**Metabolites in wild-type Saccharomyces cerevisiae grown in SD medium with leucine, measured by GC-QTOF**

Wild-type budding yeast were grown in synthetic defined medium supplemented with leucine and treated with DMSO solvent. Whole-cell metabolites were derivatized with MSTFA and measured by gas chromatography with a quadrupole time-of-flight detector.

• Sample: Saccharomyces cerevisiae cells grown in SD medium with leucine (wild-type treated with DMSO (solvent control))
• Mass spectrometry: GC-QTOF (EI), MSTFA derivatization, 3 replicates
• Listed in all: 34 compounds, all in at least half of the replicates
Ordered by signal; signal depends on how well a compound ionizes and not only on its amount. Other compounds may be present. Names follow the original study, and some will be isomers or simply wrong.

rank,compound,found in
1,Pyroglutamic acid,3/3
2,Palmitic acid,3/3
3,Alanine,3/3
4,Glutamic acid,3/3
5,Stearic acid,3/3
6,Lysine,3/3
7,Aspartic acid,3/3
8,Threonine,3/3
9,Putrescine,3/3
10,Pyruvic acid,3/3
11,Glycerol,3/3
12,Ornithine,3/3
13,Inositol phosphate,3/3
14,Glucose 6-phosphate,3/3
15,Fumaric acid,3/3
16,2-Oxoglutaric acid,3/3
17,Heptadecanoic acid,3/3
18,Asparagine,3/3
19,Tryptophan,3/3
20,Malic acid,3/3
21,Citric acid,3/3
22,Sedoheptulose 7-phosphate,3/3
23,Hypoxanthine,3/3
24,Glutamine,3/3
25,Inosine,3/3
26,Isocitric acid,3/3
27,Arachidic acid,2/3
28,Ergosterol,3/3
29,Glycerol 3-phosphate,3/3
30,3-Phosphoglyceric acid,3/3
31,Adenosine,3/3
32,GABA,3/3
33,Disaccharide,2/3
34,Spermidine,3/3

Pyroglutamate tops the list. Some of it can form from glutamine and glutamate during sample preparation, which may explain why glutamine itself is low. Alanine, glutamate, lysine and the fatty acids palmitate and stearate are also prominent.